**Metabolites identified in mouse liver from wild-type and hepatic Pptc7 knockout mice, fed or fasted**

Liver polar metabolites were extracted from adult male C57BL/6J mice in which Pptc7 had been deleted from hepatocytes by injecting floxed mice with a Cre-expressing AAV8 virus, alongside empty-vector controls, and from mice that were either fed or fasted for 18 hours. PPTC7 is known as a mitochondrial matrix phosphatase, but the study finds that its precursor is held at the outer membrane, where it acts as a scaffold to help degrade the mitophagy receptors BNIP3 and NIX. Its loss therefore leads to excess mitophagy and fewer mitochondria, especially during fasting. Samples from all four genotype and feeding conditions are pooled here.

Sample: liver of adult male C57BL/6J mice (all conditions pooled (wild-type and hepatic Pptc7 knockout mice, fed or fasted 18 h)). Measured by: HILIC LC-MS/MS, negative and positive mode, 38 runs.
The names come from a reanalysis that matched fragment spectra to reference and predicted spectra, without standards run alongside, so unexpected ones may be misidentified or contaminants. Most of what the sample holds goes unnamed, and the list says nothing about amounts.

| name | runs found in |
| --- | --- |
| Aceglutamide | 38/38 |
| Acetyl-CoA | 38/38 |
| Histidine | 38/38 |
| S-Adenosylhomocysteine | 38/38 |
| Tyrosine | 38/38 |
| UDP | 38/38 |
| Glutamic acid | 36/38 |
| Pantothenic acid | 35/38 |
| Glutamine | 34/38 |
| N-Acetylhistidine | 29/38 |
| N6-Succinyl-AMP | 28/38 |
| Glycerophosphocholine | 25/38 |
| N-Acetylglutamic acid | 24/38 |
| Taurine | 24/38 |
| gamma-Glutamylcysteine | 23/38 |
| FMN | 21/38 |
| CDP-choline | 20/38 |
| IMP | 20/38 |
| 3-Methylhistidine | 19/38 |
| 4-Guanidinobutanoic acid | 19/38 |
| 5'-Methylthioadenosine | 19/38 |
| ADP | 19/38 |
| AMP | 19/38 |
| CAR 3:0;DC | 19/38 |
| CDP-ethanolamine | 19/38 |
| Choline | 19/38 |
| Citric acid | 19/38 |
| Citrulline | 19/38 |
| Coenzyme A | 19/38 |
| Cysteinylglycine | 19/38 |
| Histamine | 19/38 |
| Methionine | 19/38 |
| N-Glycolylneuraminic acid | 19/38 |
| N-Methyllysine | 19/38 |
| N-Monomethylarginine | 19/38 |
| Phenylalanine | 19/38 |
| Phosphoethanolamine | 19/38 |
| Proline | 19/38 |
| Pseudouridine | 19/38 |
| Riboflavin | 19/38 |
| S-Adenosylmethionine | 19/38 |
| S-Methylmethionine | 19/38 |
| Tryptophan | 19/38 |
| Arginine | 18/38 |
| Aspartic acid | 18/38 |
| Meglutol | 18/38 |
| Phenyl sulfate | 18/38 |
| 1-Methylnicotinamide | 17/38 |
| Dihydrobiopterin | 17/38 |
| GDP | 17/38 |
| Propionyl-CoA | 17/38 |
| Phosphocreatine | 16/38 |
| Uric acid | 16/38 |
| Dehydroascorbic acid | 15/38 |
| TMP | 14/38 |
| SDMA | 13/38 |
| Glu-Gly | 12/38 |
| Nicotinamide riboside | 12/38 |
| 2-Oxoadipic acid | 11/38 |
| Adenosine | 11/38 |
| Malic acid | 11/38 |
| Threonine | 11/38 |
| 4-Acetamidobutanoic acid | 10/38 |
| Fructosyl-lysine | 10/38 |
| Cytosine | 9/38 |
| Indoxyl sulfate | 9/38 |
| Deoxyuridine | 8/38 |
| dTDP | 8/38 |
| Nicotinamide | 8/38 |
| Suberylglycine | 8/38 |
| CDP | 7/38 |
| Cystathionine | 7/38 |
| Threonic acid | 7/38 |
| Acetylcitrulline | 6/38 |
| Argininosuccinic acid | 6/38 |
| Betaine aldehyde | 5/38 |
| Pipecolic acid | 4/38 |
| C2:0 N-Acyl 5-aminovaleric acid | 3/38 |
| GABA | 3/38 |
| Guanidinosuccinic acid | 3/38 |
| Creatine | 2/38 |
| Serine | 2/38 |

Methionine-cycle intermediates (S-adenosylmethionine, S-adenosylhomocysteine) and the related 5'-methylthioadenosine, coenzyme A and its acyl forms, and urea-cycle intermediates such as citrulline and argininosuccinic acid are among the identifications, consistent with liver metabolism. S-methylmethionine probably comes from the diet, and indoxyl sulfate and phenyl sulfate derive from gut-microbial precursors that the host sulfates. The 38 runs probably represent about 19 livers, each analysed in both negative and positive mode.